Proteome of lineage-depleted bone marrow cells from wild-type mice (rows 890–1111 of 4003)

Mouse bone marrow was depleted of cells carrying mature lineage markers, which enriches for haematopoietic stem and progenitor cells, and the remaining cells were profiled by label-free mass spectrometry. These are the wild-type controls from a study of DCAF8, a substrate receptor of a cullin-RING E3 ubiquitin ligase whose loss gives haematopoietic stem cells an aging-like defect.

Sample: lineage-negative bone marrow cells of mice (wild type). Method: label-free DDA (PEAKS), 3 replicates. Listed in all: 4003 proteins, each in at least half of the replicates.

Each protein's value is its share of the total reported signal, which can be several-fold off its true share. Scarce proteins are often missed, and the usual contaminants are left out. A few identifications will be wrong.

{"Rank": 890, "Symbol": "Cpne1", "Name": "Copine-1", "Abundance (ppm)": 130}
{"Rank": 891, "Symbol": "Msra", "Name": "Mitochondrial peptide methionine sulfoxide reductase", "Abundance (ppm)": 130}
{"Rank": 892, "Symbol": "Was", "Name": "Actin nucleation-promoting factor WAS", "Abundance (ppm)": 130}
{"Rank": 893, "Symbol": "Ppa1", "Name": "Inorganic pyrophosphatase", "Abundance (ppm)": 130}
{"Rank": 894, "Symbol": "Lrrc47", "Name": "Leucine-rich repeat-containing protein 47", "Abundance (ppm)": 130}
{"Rank": 895, "Symbol": "Prdx3", "Name": "Thioredoxin-dependent peroxide reductase, mitochondrial", "Abundance (ppm)": 130}
{"Rank": 896, "Symbol": "Niban1", "Name": "Protein Niban 1", "Abundance (ppm)": 130}
{"Rank": 897, "Symbol": "Prrc2c", "Name": "Protein PRRC2C", "Abundance (ppm)": 130}
{"Rank": 898, "Symbol": "Rnps1", "Name": "RNA-binding protein with serine-rich domain 1", "Abundance (ppm)": 130}
{"Rank": 899, "Symbol": "Sec13", "Name": "Protein SEC13 homolog", "Abundance (ppm)": 130}
{"Rank": 900, "Symbol": "Apobr", "Name": "Apolipoprotein B receptor", "Abundance (ppm)": 120}
{"Rank": 901, "Symbol": "Glyr1", "Name": "Putative oxidoreductase GLYR1", "Abundance (ppm)": 120}
{"Rank": 902, "Symbol": "Akap8", "Name": "A-kinase anchor protein 8", "Abundance (ppm)": 120}
{"Rank": 903, "Symbol": "Naa15", "Name": "N-alpha-acetyltransferase 15 NatA auxiliary subunit", "Abundance (ppm)": 120}
{"Rank": 904, "Symbol": "Anxa5", "Name": "Annexin A5", "Abundance (ppm)": 120}
{"Rank": 905, "Symbol": "Dnpep", "Name": "Aspartyl aminopeptidase", "Abundance (ppm)": 120}
{"Rank": 906, "Symbol": "Pitpna", "Name": "Phosphatidylinositol transfer protein alpha isoform", "Abundance (ppm)": 120}
{"Rank": 907, "Symbol": "Ddx23", "Name": "DEAD (Asp-Glu-Ala-Asp) box polypeptide 23", "Abundance (ppm)": 120}
{"Rank": 908, "Symbol": "Pacsin2", "Name": "Protein kinase C and casein kinase substrate in neurons protein 2", "Abundance (ppm)": 120}
{"Rank": 909, "Symbol": "Srp54", "Name": "Signal recognition particle subunit SRP54", "Abundance (ppm)": 120}
{"Rank": 910, "Symbol": "Lyn", "Name": "Tyrosine-protein kinase Lyn", "Abundance (ppm)": 120}
{"Rank": 911, "Symbol": "Ywhae", "Name": "14-3-3 protein epsilon", "Abundance (ppm)": 120}
{"Rank": 912, "Symbol": "Fmnl1", "Name": "Formin-like protein 1", "Abundance (ppm)": 120}
{"Rank": 913, "Symbol": "Cd47", "Name": "Leukocyte surface antigen CD47", "Abundance (ppm)": 120}
{"Rank": 914, "Symbol": "Smarca4", "Name": "SWI/SNF-related matrix-associated actin-dependent regulator of chromatin subfamily A member 4", "Abundance (ppm)": 120}
{"Rank": 915, "Symbol": "Arhgef6", "Name": "Rho guanine nucleotide exchange factor 6", "Abundance (ppm)": 120}
{"Rank": 916, "Symbol": "Dnajc8", "Name": "DnaJ homolog subfamily C member 8", "Abundance (ppm)": 120}
{"Rank": 917, "Symbol": "Erp44", "Name": "Endoplasmic reticulum resident protein 44", "Abundance (ppm)": 120}
{"Rank": 918, "Symbol": "Mesd", "Name": "LRP chaperone MESD", "Abundance (ppm)": 120}
{"Rank": 919, "Symbol": "Ckap5", "Name": "Cytoskeleton-associated protein 5", "Abundance (ppm)": 120}
{"Rank": 920, "Symbol": "Nampt", "Name": "Nicotinamide phosphoribosyltransferase", "Abundance (ppm)": 120}
{"Rank": 921, "Symbol": "Rbm19", "Name": "Probable RNA-binding protein 19", "Abundance (ppm)": 120}
{"Rank": 922, "Symbol": "Sec23b", "Name": "Protein transport protein Sec23B", "Abundance (ppm)": 120}
{"Rank": 923, "Symbol": "Ccar1", "Name": "Cell division cycle and apoptosis regulator protein 1", "Abundance (ppm)": 120}
{"Rank": 924, "Symbol": "Isyna1", "Name": "Inositol-3-phosphate synthase 1", "Abundance (ppm)": 120}
{"Rank": 925, "Symbol": "Pxn", "Name": "Paxillin", "Abundance (ppm)": 120}
{"Rank": 926, "Symbol": "Opa1", "Name": "Dynamin-like GTPase OPA1, mitochondrial", "Abundance (ppm)": 120}
{"Rank": 927, "Symbol": "Rps28", "Name": "40S ribosomal protein S28", "Abundance (ppm)": 120}
{"Rank": 928, "Symbol": "Huwe1", "Name": "E3 ubiquitin-protein ligase HUWE1", "Abundance (ppm)": 120}
{"Rank": 929, "Symbol": "Nrdc", "Name": "Nardilysin", "Abundance (ppm)": 120}
{"Rank": 930, "Symbol": "Rad23b", "Name": "UV excision repair protein RAD23 homolog B", "Abundance (ppm)": 120}
{"Rank": 931, "Symbol": "Nat10", "Name": "RNA cytidine acetyltransferase", "Abundance (ppm)": 120}
{"Rank": 932, "Symbol": "Tap1", "Name": "Antigen peptide transporter 1", "Abundance (ppm)": 120}
{"Rank": 933, "Symbol": "Dlst", "Name": "Dihydrolipoyllysine-residue succinyltransferase component of 2-oxoglutarate dehydrogenase complex, mitochondrial", "Abundance (ppm)": 120}
{"Rank": 934, "Symbol": "Adam10", "Name": "Disintegrin and metalloproteinase domain-containing protein 10", "Abundance (ppm)": 120}
{"Rank": 935, "Symbol": "Ik", "Name": "Protein Red", "Abundance (ppm)": 120}
{"Rank": 936, "Symbol": "Prkar1a", "Name": "cAMP-dependent protein kinase type I-alpha regulatory subunit", "Abundance (ppm)": 120}
{"Rank": 937, "Symbol": "Gyg1", "Name": "Glycogenin-1", "Abundance (ppm)": 120}
{"Rank": 938, "Symbol": "Sash3", "Name": "SAM and SH3 domain-containing protein 3", "Abundance (ppm)": 120}
{"Rank": 939, "Symbol": "Tmx4", "Name": "Thioredoxin-related transmembrane protein 4", "Abundance (ppm)": 120}
{"Rank": 940, "Symbol": "Gtpbp1", "Name": "GTP-binding protein 1", "Abundance (ppm)": 120}
{"Rank": 941, "Symbol": "Cyrib", "Name": "CYFIP-related Rac1 interactor B", "Abundance (ppm)": 120}
{"Rank": 942, "Symbol": "Znf207", "Name": "BUB3-interacting and GLEBS motif-containing protein ZNF207", "Abundance (ppm)": 120}
{"Rank": 943, "Symbol": "Hint1", "Name": "Adenosine 5'-monophosphoramidase HINT1", "Abundance (ppm)": 110}
{"Rank": 944, "Symbol": "Alox5", "Name": "Polyunsaturated fatty acid 5-lipoxygenase", "Abundance (ppm)": 110}
{"Rank": 945, "Symbol": "Akr1b1", "Name": "Aldo-keto reductase family 1 member B1", "Abundance (ppm)": 110}
{"Rank": 946, "Symbol": "Rpl38", "Name": "Large ribosomal subunit protein eL38", "Abundance (ppm)": 110}
{"Rank": 947, "Symbol": "Sart1", "Name": "U4/U6.U5 tri-snRNP-associated protein 1", "Abundance (ppm)": 110}
{"Rank": 948, "Symbol": "Vps35", "Name": "Vacuolar protein sorting-associated protein 35", "Abundance (ppm)": 110}
{"Rank": 949, "Symbol": "Prcp", "Name": "Lysosomal Pro-X carboxypeptidase", "Abundance (ppm)": 110}
{"Rank": 950, "Symbol": "Txnrd1", "Name": "Thioredoxin reductase 1, cytoplasmic", "Abundance (ppm)": 110}
{"Rank": 951, "Symbol": "Sart3", "Name": "Spliceosome associated factor 3, U4/U6 recycling protein", "Abundance (ppm)": 110}
{"Rank": 952, "Symbol": "Dnajc13", "Name": "DnaJ heat shock protein family (Hsp40) member C13", "Abundance (ppm)": 110}
{"Rank": 953, "Symbol": "Hnrnph2", "Name": "Heterogeneous nuclear ribonucleoprotein H2", "Abundance (ppm)": 110}
{"Rank": 954, "Symbol": "Ada", "Name": "Adenosine deaminase", "Abundance (ppm)": 110}
{"Rank": 955, "Symbol": "Me2", "Name": "NAD-dependent malic enzyme, mitochondrial", "Abundance (ppm)": 110}
{"Rank": 956, "Symbol": "Nudt5", "Name": "ADP-sugar pyrophosphatase", "Abundance (ppm)": 110}
{"Rank": 957, "Symbol": "Usp4", "Name": "Ubiquitin carboxyl-terminal hydrolase 4", "Abundance (ppm)": 110}
{"Rank": 958, "Symbol": "Arid1a", "Name": "AT-rich interactive domain-containing protein 1A", "Abundance (ppm)": 110}
{"Rank": 959, "Symbol": "Ap3b1", "Name": "AP-3 complex subunit beta-1", "Abundance (ppm)": 110}
{"Rank": 960, "Symbol": "Acsl1", "Name": "Long-chain-fatty-acid--CoA ligase 1", "Abundance (ppm)": 110}
{"Rank": 961, "Symbol": "Nop2", "Name": "Probable 28S rRNA (cytosine-C(5))-methyltransferase", "Abundance (ppm)": 110}
{"Rank": 962, "Symbol": "Snrpd3", "Name": "Small nuclear ribonucleoprotein Sm D3", "Abundance (ppm)": 110}
{"Rank": 963, "Symbol": "Wdhd1", "Name": "WD repeat and HMG-box DNA-binding protein 1", "Abundance (ppm)": 110}
{"Rank": 964, "Symbol": "Eif3j1", "Name": "Eukaryotic translation initiation factor 3 subunit J-A", "Abundance (ppm)": 110}
{"Rank": 965, "Symbol": "Nckap1l", "Name": "Nck-associated protein 1-like", "Abundance (ppm)": 110}
{"Rank": 966, "Symbol": "Ttr", "Name": "Transthyretin", "Abundance (ppm)": 110}
{"Rank": 967, "Symbol": "Arpc5", "Name": "Actin-related protein 2/3 complex subunit 5", "Abundance (ppm)": 110}
{"Rank": 968, "Symbol": "Mpp1", "Name": "55 kDa erythrocyte membrane protein", "Abundance (ppm)": 110}
{"Rank": 969, "Symbol": "Cbl", "Name": "E3 ubiquitin-protein ligase CBL", "Abundance (ppm)": 110}
{"Rank": 970, "Symbol": "Siglec1", "Name": "Sialoadhesin", "Abundance (ppm)": 110}
{"Rank": 971, "Symbol": "Tap2", "Name": "Antigen peptide transporter 2", "Abundance (ppm)": 110}
{"Rank": 972, "Symbol": "B4galnt1", "Name": "Beta-1,4 N-acetylgalactosaminyltransferase 1", "Abundance (ppm)": 110}
{"Rank": 973, "Symbol": "Nxf1", "Name": "Nuclear RNA export factor 1", "Abundance (ppm)": 110}
{"Rank": 974, "Symbol": "Ecpas", "Name": "Proteasome adapter and scaffold protein ECM29", "Abundance (ppm)": 110}
{"Rank": 975, "Symbol": "Iars2", "Name": "Isoleucine--tRNA ligase, mitochondrial", "Abundance (ppm)": 110}
{"Rank": 976, "Symbol": "Psmc6", "Name": "26S proteasome regulatory subunit 10B", "Abundance (ppm)": 110}
{"Rank": 977, "Symbol": "Septin9", "Name": "Septin-9", "Abundance (ppm)": 110}
{"Rank": 978, "Symbol": "Tmed9", "Name": "Transmembrane emp24 domain-containing protein 9", "Abundance (ppm)": 110}
{"Rank": 979, "Symbol": "Gtpbp4", "Name": "GTP-binding protein 4", "Abundance (ppm)": 110}
{"Rank": 980, "Symbol": "Sdf2l1", "Name": "Stromal cell-derived factor 2-like protein 1", "Abundance (ppm)": 110}
{"Rank": 981, "Symbol": "Pcyt1a", "Name": "Choline-phosphate cytidylyltransferase A", "Abundance (ppm)": 110}
{"Rank": 982, "Symbol": "Emc1", "Name": "ER membrane protein complex subunit 1", "Abundance (ppm)": 110}
{"Rank": 983, "Symbol": "Uhrf1", "Name": "E3 ubiquitin-protein ligase UHRF1", "Abundance (ppm)": 110}
{"Rank": 984, "Symbol": "Ndufs2", "Name": "NADH dehydrogenase [ubiquinone] iron-sulfur protein 2, mitochondrial", "Abundance (ppm)": 110}
{"Rank": 985, "Symbol": "Rab44", "Name": "Ras-related protein Rab-44", "Abundance (ppm)": 110}
{"Rank": 986, "Symbol": "Npm3", "Name": "Nucleoplasmin-3", "Abundance (ppm)": 110}
{"Rank": 987, "Symbol": "Srp68", "Name": "Signal recognition particle subunit SRP68", "Abundance (ppm)": 110}
{"Rank": 988, "Symbol": "Capzb", "Name": "Capping protein (Actin filament) muscle Z-line beta isoform CRA_a", "Abundance (ppm)": 110}
{"Rank": 989, "Symbol": "Ckm", "Name": "Creatine kinase M-type", "Abundance (ppm)": 110}
{"Rank": 990, "Symbol": "Ces2g", "Name": "Carboxylic ester hydrolase", "Abundance (ppm)": 110}
{"Rank": 991, "Symbol": "Gimap4", "Name": "GTPase IMAP family member 4", "Abundance (ppm)": 110}
{"Rank": 992, "Symbol": "Sacm1l", "Name": "Phosphatidylinositol-3-phosphatase SAC1", "Abundance (ppm)": 110}
{"Rank": 993, "Symbol": "Ddx42", "Name": "ATP-dependent RNA helicase DDX42", "Abundance (ppm)": 110}
{"Rank": 994, "Symbol": "Tm9sf2", "Name": "Transmembrane 9 superfamily member 2", "Abundance (ppm)": 110}
{"Rank": 995, "Symbol": "Eef1a2", "Name": "Elongation factor 1-alpha 2", "Abundance (ppm)": 110}
{"Rank": 996, "Symbol": "Map4", "Name": "Microtubule-associated protein 4", "Abundance (ppm)": 110}
{"Rank": 997, "Symbol": "Echs1", "Name": "Enoyl-CoA hydratase, mitochondrial", "Abundance (ppm)": 110}
{"Rank": 998, "Symbol": "Tomm40", "Name": "Mitochondrial import receptor subunit TOM40 homolog", "Abundance (ppm)": 110}
{"Rank": 999, "Symbol": "Wasf2", "Name": "Actin-binding protein WASF2", "Abundance (ppm)": 110}
{"Rank": 1000, "Symbol": "Ppif", "Name": "Peptidyl-prolyl cis-trans isomerase F, mitochondrial", "Abundance (ppm)": 110}
{"Rank": 1001, "Symbol": "Ptgs1", "Name": "Prostaglandin G/H synthase 1", "Abundance (ppm)": 110}
{"Rank": 1002, "Symbol": "Ighg1", "Name": "Ig gamma-1 chain C region secreted form", "Abundance (ppm)": 100}
{"Rank": 1003, "Symbol": "Rab21", "Name": "Ras-related protein Rab-21", "Abundance (ppm)": 100}
{"Rank": 1004, "Symbol": "Ddx6", "Name": "Probable ATP-dependent RNA helicase DDX6", "Abundance (ppm)": 100}
{"Rank": 1005, "Symbol": "Ipo5", "Name": "Importin-5", "Abundance (ppm)": 100}
{"Rank": 1006, "Symbol": "Slc25a12", "Name": "Electrogenic aspartate/glutamate antiporter SLC25A12, mitochondrial", "Abundance (ppm)": 100}
{"Rank": 1007, "Symbol": "Psmb9", "Name": "Proteasome subunit beta type", "Abundance (ppm)": 100}
{"Rank": 1008, "Symbol": "Kif5b", "Name": "Kinesin-1 heavy chain", "Abundance (ppm)": 100}
{"Rank": 1009, "Symbol": "Cybc1", "Name": "Cytochrome b-245 chaperone 1", "Abundance (ppm)": 100}
{"Rank": 1010, "Symbol": "Gm2a", "Name": "Ganglioside GM2 activator", "Abundance (ppm)": 100}
{"Rank": 1011, "Symbol": "Atox1", "Name": "Copper transport protein ATOX1", "Abundance (ppm)": 100}
{"Rank": 1012, "Symbol": "Atl3", "Name": "Atlastin-3", "Abundance (ppm)": 100}
{"Rank": 1013, "Symbol": "Bzw1", "Name": "eIF5-mimic protein 2", "Abundance (ppm)": 100}
{"Rank": 1014, "Symbol": "Ivd", "Name": "Isovaleryl-CoA dehydrogenase, mitochondrial", "Abundance (ppm)": 100}
{"Rank": 1015, "Symbol": "Rpl39", "Name": "Large ribosomal subunit protein eL39", "Abundance (ppm)": 100}
{"Rank": 1016, "Symbol": "Pold1", "Name": "DNA polymerase delta catalytic subunit", "Abundance (ppm)": 100}
{"Rank": 1017, "Symbol": "Copg1", "Name": "Coatomer subunit gamma-1", "Abundance (ppm)": 100}
{"Rank": 1018, "Symbol": "Psmb4", "Name": "Proteasome subunit beta type-4", "Abundance (ppm)": 100}
{"Rank": 1019, "Symbol": "Gpx4", "Name": "Phospholipid hydroperoxide glutathione peroxidase GPX4", "Abundance (ppm)": 100}
{"Rank": 1020, "Symbol": "Mri1", "Name": "Methylthioribose-1-phosphate isomerase", "Abundance (ppm)": 100}
{"Rank": 1021, "Symbol": "Rab1a", "Name": "Ras-related protein Rab-1A", "Abundance (ppm)": 100}
{"Rank": 1022, "Symbol": "Ccdc47", "Name": "PAT complex subunit CCDC47", "Abundance (ppm)": 100}
{"Rank": 1023, "Symbol": "Pfkp", "Name": "ATP-dependent 6-phosphofructokinase, platelet type", "Abundance (ppm)": 100}
{"Rank": 1024, "Symbol": "Spta1", "Name": "Spectrin alpha chain, erythrocytic 1", "Abundance (ppm)": 100}
{"Rank": 1025, "Symbol": "Luc7l3", "Name": "Luc7-like protein 3", "Abundance (ppm)": 100}
{"Rank": 1026, "Symbol": "Kpna2", "Name": "Importin subunit alpha-1", "Abundance (ppm)": 100}
{"Rank": 1027, "Symbol": "Glo1", "Name": "Lactoylglutathione lyase", "Abundance (ppm)": 100}
{"Rank": 1028, "Symbol": "Gnb1", "Name": "Guanine nucleotide-binding protein G(I)/G(S)/G(T) subunit beta-1", "Abundance (ppm)": 100}
{"Rank": 1029, "Symbol": "Ilk", "Name": "Scaffold protein ILK", "Abundance (ppm)": 100}
{"Rank": 1030, "Symbol": "Dnajc2", "Name": "DnaJ homolog subfamily C member 2", "Abundance (ppm)": 99}
{"Rank": 1031, "Symbol": "Eif1ax", "Name": "Eukaryotic translation initiation factor 1A, X-chromosomal", "Abundance (ppm)": 99}
{"Rank": 1032, "Symbol": "Stat3", "Name": "Signal transducer and activator of transcription 3", "Abundance (ppm)": 99}
{"Rank": 1033, "Symbol": "Sarnp", "Name": "SAP domain-containing ribonucleoprotein", "Abundance (ppm)": 99}
{"Rank": 1034, "Symbol": "Rnf213", "Name": "E3 ubiquitin-protein ligase RNF213", "Abundance (ppm)": 99}
{"Rank": 1035, "Symbol": "Psmc3", "Name": "26S proteasome regulatory subunit 6A", "Abundance (ppm)": 98}
{"Rank": 1036, "Symbol": "Pcnp", "Name": "PEST proteolytic signal-containing nuclear protein", "Abundance (ppm)": 98}
{"Rank": 1037, "Symbol": "Plrg1", "Name": "Pleiotropic regulator 1", "Abundance (ppm)": 98}
{"Rank": 1038, "Symbol": "Fkbp1a", "Name": "Peptidyl-prolyl cis-trans isomerase FKBP1A", "Abundance (ppm)": 98}
{"Rank": 1039, "Symbol": "Rangap1", "Name": "Ran GTPase-activating protein 1", "Abundance (ppm)": 98}
{"Rank": 1040, "Symbol": "Glrx", "Name": "Glutaredoxin-1", "Abundance (ppm)": 97}
{"Rank": 1041, "Symbol": "Pcca", "Name": "Propionyl-CoA carboxylase alpha chain, mitochondrial", "Abundance (ppm)": 97}
{"Rank": 1042, "Symbol": "Lgals3bp", "Name": "Galectin-3-binding protein", "Abundance (ppm)": 97}
{"Rank": 1043, "Symbol": "Immt", "Name": "MICOS complex subunit Mic60", "Abundance (ppm)": 97}
{"Rank": 1044, "Symbol": "Dync1i2", "Name": "Cytoplasmic dynein 1 intermediate chain 2", "Abundance (ppm)": 97}
{"Rank": 1045, "Symbol": "Hdac2", "Name": "Histone deacetylase", "Abundance (ppm)": 97}
{"Rank": 1046, "Symbol": "Dctn1", "Name": "Dynactin subunit 1", "Abundance (ppm)": 97}
{"Rank": 1047, "Symbol": "Dcps", "Name": "m7GpppX diphosphatase", "Abundance (ppm)": 97}
{"Rank": 1048, "Symbol": "Nucb2", "Name": "Nucleobindin-2", "Abundance (ppm)": 96}
{"Rank": 1049, "Symbol": "Aldh16a1", "Name": "Aldehyde dehydrogenase family 16 member A1", "Abundance (ppm)": 96}
{"Rank": 1050, "Symbol": "Tmed7", "Name": "Transmembrane p24-trafficking protein 7", "Abundance (ppm)": 96}
{"Rank": 1051, "Symbol": "Eif6", "Name": "Eukaryotic translation initiation factor 6", "Abundance (ppm)": 96}
{"Rank": 1052, "Symbol": "Ap1m1", "Name": "AP-1 complex subunit mu-1", "Abundance (ppm)": 96}
{"Rank": 1053, "Symbol": "Pabpn1", "Name": "Polyadenylate-binding protein 2", "Abundance (ppm)": 95}
{"Rank": 1054, "Symbol": "Spcs2", "Name": "Signal peptidase complex subunit 2", "Abundance (ppm)": 94}
{"Rank": 1055, "Symbol": "Plaa", "Name": "Phospholipase A-2-activating protein", "Abundance (ppm)": 94}
{"Rank": 1056, "Symbol": "Brix1", "Name": "Ribosome biogenesis protein BRX1 homolog", "Abundance (ppm)": 94}
{"Rank": 1057, "Symbol": "Eif3h", "Name": "Eukaryotic translation initiation factor 3 subunit H", "Abundance (ppm)": 94}
{"Rank": 1058, "Symbol": "Csnk2b", "Name": "Casein kinase II subunit beta", "Abundance (ppm)": 94}
{"Rank": 1059, "Symbol": "Snx2", "Name": "Sorting nexin-2", "Abundance (ppm)": 94}
{"Rank": 1060, "Symbol": "Msh2", "Name": "DNA mismatch repair protein Msh2", "Abundance (ppm)": 94}
{"Rank": 1061, "Symbol": "Kdm1a", "Name": "Lysine-specific histone demethylase 1A", "Abundance (ppm)": 94}
{"Rank": 1062, "Symbol": "U2surp", "Name": "U2 snRNP-associated SURP motif-containing protein", "Abundance (ppm)": 94}
{"Rank": 1063, "Symbol": "Acad9", "Name": "Complex I assembly factor ACAD9, mitochondrial", "Abundance (ppm)": 93}
{"Rank": 1064, "Symbol": "Psmd4", "Name": "26S proteasome non-ATPase regulatory subunit 4", "Abundance (ppm)": 93}
{"Rank": 1065, "Symbol": "Oat", "Name": "Ornithine aminotransferase, mitochondrial", "Abundance (ppm)": 93}
{"Rank": 1066, "Symbol": "Uchl5", "Name": "Ubiquitin carboxyl-terminal hydrolase isozyme L5", "Abundance (ppm)": 93}
{"Rank": 1067, "Symbol": "Sod2", "Name": "Superoxide dismutase [Mn], mitochondrial", "Abundance (ppm)": 93}
{"Rank": 1068, "Symbol": "Wbp11", "Name": "WW domain-binding protein 11", "Abundance (ppm)": 93}
{"Rank": 1069, "Symbol": "Rnh1", "Name": "Ribonuclease inhibitor", "Abundance (ppm)": 92}
{"Rank": 1070, "Symbol": "Ddx18", "Name": "ATP-dependent RNA helicase DDX18", "Abundance (ppm)": 92}
{"Rank": 1071, "Symbol": "Hemgn", "Name": "Hemogen", "Abundance (ppm)": 92}
{"Rank": 1072, "Symbol": "Usp39", "Name": "Ubiquitin carboxyl-terminal hydrolase 39", "Abundance (ppm)": 92}
{"Rank": 1073, "Symbol": "Usp48", "Name": "Ubiquitin carboxyl-terminal hydrolase 48", "Abundance (ppm)": 92}
{"Rank": 1074, "Symbol": "Myg1", "Name": "MYG1 exonuclease", "Abundance (ppm)": 92}
{"Rank": 1075, "Symbol": "Dock10", "Name": "Dedicator of cytokinesis protein 10", "Abundance (ppm)": 92}
{"Rank": 1076, "Symbol": "Slc25a3", "Name": "Solute carrier family 25 member 3", "Abundance (ppm)": 92}
{"Rank": 1077, "Symbol": "Cd68", "Name": "Macrosialin", "Abundance (ppm)": 92}
{"Rank": 1078, "Symbol": "H3c1", "Name": "Histone H3.1", "Abundance (ppm)": 91}
{"Rank": 1079, "Symbol": "Psmb10", "Name": "Proteasome subunit beta type-10", "Abundance (ppm)": 91}
{"Rank": 1080, "Symbol": "Zc3hav1", "Name": "Zinc finger CCCH-type antiviral protein 1", "Abundance (ppm)": 91}
{"Rank": 1081, "Symbol": "Ybx3", "Name": "Y-box-binding protein 3", "Abundance (ppm)": 91}
{"Rank": 1082, "Symbol": "Tram1", "Name": "Translocating chain-associated membrane protein 1", "Abundance (ppm)": 91}
{"Rank": 1083, "Symbol": "Samm50", "Name": "Sorting and assembly machinery component 50 homolog", "Abundance (ppm)": 91}
{"Rank": 1084, "Symbol": "Dnajb1", "Name": "DnaJ homolog subfamily B member 1", "Abundance (ppm)": 90}
{"Rank": 1085, "Symbol": "Mtap", "Name": "S-methyl-5'-thioadenosine phosphorylase", "Abundance (ppm)": 90}
{"Rank": 1086, "Symbol": "Lsp1", "Name": "Lymphocyte-specific protein 1", "Abundance (ppm)": 90}
{"Rank": 1087, "Symbol": "Rae1", "Name": "mRNA export factor", "Abundance (ppm)": 90}
{"Rank": 1088, "Symbol": "Xpnpep1", "Name": "X-prolyl aminopeptidase (Aminopeptidase P) 1 soluble isoform CRA_b", "Abundance (ppm)": 90}
{"Rank": 1089, "Symbol": "Apbb1ip", "Name": "Amyloid beta A4 precursor protein-binding family B member 1-interacting protein", "Abundance (ppm)": 90}
{"Rank": 1090, "Symbol": "Nup98", "Name": "Nuclear pore complex protein Nup98-Nup96", "Abundance (ppm)": 90}
{"Rank": 1091, "Symbol": "Sqor", "Name": "Sulfide:quinone oxidoreductase, mitochondrial", "Abundance (ppm)": 89}
{"Rank": 1092, "Symbol": "Sp110", "Name": "Sp110 nuclear body protein", "Abundance (ppm)": 89}
{"Rank": 1093, "Symbol": "Lims1", "Name": "LIM and senescent cell antigen-like-containing domain protein", "Abundance (ppm)": 89}
{"Rank": 1094, "Symbol": "Etfdh", "Name": "Electron transfer flavoprotein-ubiquinone oxidoreductase, mitochondrial", "Abundance (ppm)": 89}
{"Rank": 1095, "Symbol": "Xdh", "Name": "Xanthine dehydrogenase/oxidase", "Abundance (ppm)": 88}
{"Rank": 1096, "Symbol": "Cox4i1", "Name": "Cytochrome c oxidase subunit 4 isoform 1, mitochondrial", "Abundance (ppm)": 88}
{"Rank": 1097, "Symbol": "Trappc12", "Name": "Trafficking protein particle complex subunit 12", "Abundance (ppm)": 88}
{"Rank": 1098, "Symbol": "Myh3", "Name": "Myosin-3", "Abundance (ppm)": 88}
{"Rank": 1099, "Symbol": "Tomm70", "Name": "Mitochondrial import receptor subunit TOM70", "Abundance (ppm)": 87}
{"Rank": 1100, "Symbol": "Rpl22l1", "Name": "Ribosomal protein eL22-like 1", "Abundance (ppm)": 87}
{"Rank": 1101, "Symbol": "Ap1g1", "Name": "AP-1 complex subunit gamma-1", "Abundance (ppm)": 87}
{"Rank": 1102, "Symbol": "Sp100", "Name": "Nuclear autoantigen Sp-100", "Abundance (ppm)": 87}
{"Rank": 1103, "Symbol": "Chi3l1", "Name": "Chitinase-3-like protein 1", "Abundance (ppm)": 86}
{"Rank": 1104, "Symbol": "Snrpa1", "Name": "U2 small nuclear ribonucleoprotein A'", "Abundance (ppm)": 86}
{"Rank": 1105, "Symbol": "Septin6", "Name": "Septin-6", "Abundance (ppm)": 86}
{"Rank": 1106, "Symbol": "Safb", "Name": "Scaffold attachment factor B1", "Abundance (ppm)": 86}
{"Rank": 1107, "Symbol": "Zpr1", "Name": "Zinc finger protein ZPR1", "Abundance (ppm)": 86}
{"Rank": 1108, "Symbol": "Mpeg1", "Name": "Macrophage-expressed gene 1 protein", "Abundance (ppm)": 86}
{"Rank": 1109, "Symbol": "Sec61b", "Name": "Protein transport protein Sec61 subunit beta", "Abundance (ppm)": 85}
{"Rank": 1110, "Symbol": "Isoc1", "Name": "Isochorismatase domain-containing protein 1", "Abundance (ppm)": 85}
{"Rank": 1111, "Symbol": "Galns", "Name": "N-acetylgalactosamine-6-sulfatase", "Abundance (ppm)": 85}